== Ces3a (Carboxylesterase 3A) in Mus musculus ==

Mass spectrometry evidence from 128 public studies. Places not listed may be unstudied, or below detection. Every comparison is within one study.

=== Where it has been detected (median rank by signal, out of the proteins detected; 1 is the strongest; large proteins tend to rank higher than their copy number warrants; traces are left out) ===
- hepatocytes [no. 54 of 4900 (4 studies, 25 to 1100)]
- liver [no. 120 of 4300 (92 studies, middle half 64 to 280)]
- blood plasma [no. 340 of 830 (7 studies, 210 to 720)]
- liver-recruited macrophages [no. 920 of 4600 (1 study)]
- blood serum [no. 480 of 950 (2 studies, 430 to 520)]
- subcutaneous adipose tissue [no. 1800 of 6200 (2 studies, 1400 to 2200)]
- liver endothelial cells [no. 1600 of 4100 (1 study)]
- liver sinusoidal endothelial cells [no. 2300 of 6500 (1 study)]
- visceral adipose tissue [no. 2800 of 6300 (2 studies, 2300 to 3300)]
- stomach [no. 4300 of 7700 (1 study)]
- neuroblastoma tumor [no. 4900 of 8200 (2 studies, 4300 to 5600)]
- brown adipose tissue [no. 5100 of 7900 (1 study)]

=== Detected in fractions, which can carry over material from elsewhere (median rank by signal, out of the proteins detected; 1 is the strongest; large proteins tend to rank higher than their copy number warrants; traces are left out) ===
- liver, cytoplasm [no. 100 of 6600 (1 study)]
- liver, membranes [no. 120 of 3500 (1 study)]
- liver, mitochondria [no. 82 of 1600 (7 studies, 12 to 140)]
- liver, post-nuclear supernatant [no. 130 of 3800 (1 study)]
- primary hepatocytes, insoluble fraction [no. 140 of 2200 (1 study)]
- liver, nucleus [no. 210 of 2800 (1 study)]
- hepatocytes, culture medium [no. 170 of 1400 (1 study)]
- liver, extracellular matrix [no. 260 of 2800 (1 study)]
- liver, nuclear extract [no. 1100 of 6500 (1 study)]

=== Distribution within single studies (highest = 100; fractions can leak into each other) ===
- liver 100, skeletal muscle 24, lung 23, heart 22, down to spleen 15
- liver 100, kidney 11, brain 8
- liver 100, brain 9, kidney 8
- liver 100, heart 1, spleen 1

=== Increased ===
- blood plasma of aged female C57BL/6J mice | HFpEF model (high-fat diet plus angiotensin II, vehicle) vs sham control on chow | quantified only in HFpEF vehicle (n=6)
- kidney of mice with hepatocyte-specific Uox deletion and control mice | liver-specific Uox knockout vs control | 1.8× (n=6)
- liver of male C57BL/6 mice | NPLC0393 vs no NPLC0393, both with CCl4 | 2.7× (n=3)
- liver of mice | HPRT1 DsiRNA lipid nanoparticles vs no lipid nanoparticles, wild type | 2× (n=3)
- liver of C57BL/6J mice | 4 weeks vs 1 week of age | 6.2× (n=10)
- cytoplasmic fraction of livers from 3-month-old C57BL/6 mice | p62 S351A knock-in vs p62 wild type, both with hepatocyte Atg7 knockout | 7.2×
- cytoplasmic fraction of livers from 3-month-old C57BL/6 mice | p62 T352A knock-in vs p62 wild type, both with hepatocyte Atg7 knockout | 7.9×

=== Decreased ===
- blood plasma of haptoglobin-knockout mice | 12 days after Trypanosoma brucei brucei infection vs before infection, in haptoglobin-knockout mice | 1.6× (n=3)
- blood serum of adult male C57BL/6JCrl mice | adenine-induced chronic kidney disease vs control diet, both vehicle-treated | 2.1× (n=5)
- mitochondria isolated from liver of adult C3H/HeJ mice | DEN-induced tumor vs saline-treated liver | 2.4× (n=8)
- mitochondria isolated from liver of adult C3H/HeJ mice | DEN-induced tumor vs nontumor tissue of DEN-treated mice | 1.9× (n=9)
- liver of C57BL/6N-background mice | Apc/Smad4 intestinal cancer cachexia vs wild-type littermates, females | 2.2× (n=2)
- liver of C57BL/6N-background mice | Apc/Smad4 intestinal cancer cachexia vs wild-type littermates, males | 2.1× (n=2)
- liver of BALB/c nude mice | SEKI melanoma xenograft cachexia vs tumour-free controls, females | 2.1× (n=2)
- liver of BALB/c nude mice | SEKI melanoma xenograft cachexia vs tumour-free controls, males | 3.5× (n=2)
- liver of male C57BL/6 mice | CCl4 vs olive oil control | 2.5× (n=3)
- liver of LAP-tTA/tetO-MYC mice | MYC-driven hepatocellular carcinoma (MYC on) vs normal liver (MYC off) | 15× (n=9)
- livers of adult female mice after 24 h fasting | hepatocyte Tsc1 knockout vs wild type | 2.2× (n=4)
- livers of adult female mice after 24 h fasting | hepatocyte Tsc1 knockout with RagA GTP vs wild type | 5.5× (n=4)
- liver of mice | Suox knockout vs wild type | 2.6× (n=5)
- liver of Ldlr-deficient mice | high-fat diet vs regular chow diet, 6 months | 1.7× (n=6)
- liver of mice | liver-specific Lonp1 knockout vs wild type | 44× (n=3)
- cytoplasmic fraction of livers from 3-month-old C57BL/6 mice | hepatocyte-specific Atg7 knockout vs control | 3.8×
- liver of adult male CD2F1 mice | C26 tumour-bearing cachexia vs PBS control, both vehicle-treated | 2× (n=4)
- liver of mice | long-acting glucagon analogue vs vehicle, chow diet | 3.9× (n=4)

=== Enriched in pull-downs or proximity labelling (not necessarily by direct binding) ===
- anti-human alpha-1 antitrypsin immunoprecipitates from livers of male C57BL/6J mice | anti-Z-AAT immunoprecipitation in PiZ mice vs in wild-type mice | 30× (n=4)
- anti-p62/SQSTM1 immunoprecipitates from livers of male C57BL/6J mice | anti-p62/SQSTM1 immunoprecipitation in PiZ mice vs in PiZ mice lacking p62/SQSTM1 | quantified only in p62 IP PiZ (n=4)

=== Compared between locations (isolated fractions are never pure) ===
- Mus musculus ribosomes | kidney vs liver | quantified only in Liver (n=4)
- Mus musculus nuclear extract | kidney vs liver, ZT4 | quantified only in Liver ZT4 (n=3)
- Mus musculus nuclear extract | kidney vs liver, ZT7 | quantified only in Liver ZT7 (n=3)
- Mus musculus nuclear extract | kidney vs liver, ZT10 | 19× lower (n=3)
- hepatocytes sorted by CD73 and E-cadherin from mouse liver | lobule layer 8 vs lobule layer 1 | 1.6× lower (n=5)
- Mus musculus | liver vs kidney | 6.1× higher (n=4)
- Mus musculus | liver vs brain | 12× higher (n=2)
- Mus musculus | liver vs brain | 11× higher (n=2)
- Mus musculus membranes | lung vs liver | 4.2× lower (n=3)
- Mus musculus nuclear extract | lung vs liver, ZT10 | quantified only in Liver ZT10 (n=3)